== Uncharacterized protein (CRYL1) in Gallus gallus [F1P156] ==

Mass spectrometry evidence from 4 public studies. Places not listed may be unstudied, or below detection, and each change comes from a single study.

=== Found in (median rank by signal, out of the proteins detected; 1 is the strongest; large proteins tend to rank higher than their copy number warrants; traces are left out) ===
- liver: rank 680 of 5300 (1 study)
- breast muscle: rank 450 of 1300 (1 study)
- bursa of Fabricius (Gallus gallus with Reticuloendotheliosis virus): rank 2500 of 5600 (1 study)

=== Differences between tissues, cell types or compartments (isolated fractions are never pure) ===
- migrasomes (collagen) vs cell body, in Gallus gallus embryo cells: 1.8× lower (n=3)
- migrasomes (trypsin) vs cell body, in Gallus gallus embryo cells: 2× lower (n=2)